**Caenorhabditis elegans mrpl-17, Mitochondrial Ribosomal Protein, Large**

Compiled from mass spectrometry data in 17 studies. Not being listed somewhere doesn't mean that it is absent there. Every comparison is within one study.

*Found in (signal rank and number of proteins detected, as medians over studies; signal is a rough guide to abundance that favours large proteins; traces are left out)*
young adult; no. 1400 of 5200 (2 studies, 1100 to 1800)
whole animal; no. 2000 of 5000 (3 studies, 1700 to 2500)
whole organism; no. 2000 of 4500 (5 studies, 1400 to 3100)
gonad; no. 1500 of 2500 (1 study)
whole body; no. 2300 of 5100 (4 studies, 2100 to 3400)

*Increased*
whole adult Caenorhabditis elegans worms fed E. coli HT115; tif-1A RNAi vs control RNAi at adult day 12: 1.7-fold (n=5)

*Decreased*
whole L1 larvae of Caenorhabditis elegans (wild type N2); UV-B (60 mJ/cm2, 6 h) vs mock treatment: 1.8-fold (n=5)
insoluble protein aggregates from Caenorhabditis elegans; day 6 vs day 0, wild type: 1.6-fold (n=3)
whole adult Caenorhabditis elegans worms fed E. coli HT115; adult day 12 vs adult day 2, both control RNAi: 2-fold (n=5)